# H15 domain-containing protein (GLYMA_09G177500), Glycine max

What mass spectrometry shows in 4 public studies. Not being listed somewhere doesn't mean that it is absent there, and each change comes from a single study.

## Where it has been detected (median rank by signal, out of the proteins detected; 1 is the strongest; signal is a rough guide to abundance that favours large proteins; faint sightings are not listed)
- radicle	rank 1900 of 3100 (1 study)
- seed	rank 2400 of 3500 (1 study)
- alternative protein food	rank 2700 of 4300 (1 study)
- leaf	rank 3900 of 7200 (1 study)